# LOC100789362 (Coatomer subunit gamma), Glycine max

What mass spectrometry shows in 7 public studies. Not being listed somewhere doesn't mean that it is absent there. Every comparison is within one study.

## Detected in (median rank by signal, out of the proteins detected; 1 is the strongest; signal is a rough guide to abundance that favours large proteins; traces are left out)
- root — no. 160 of 5500 (1 study)
- radicle — no. 400 of 3100 (1 study)
- alternative protein food — no. 1100 of 4300 (1 study)
- tofu — no. 870 of 1300 (1 study)
- leaf — no. 1200 of 1900 (3 studies, 500 to 1800)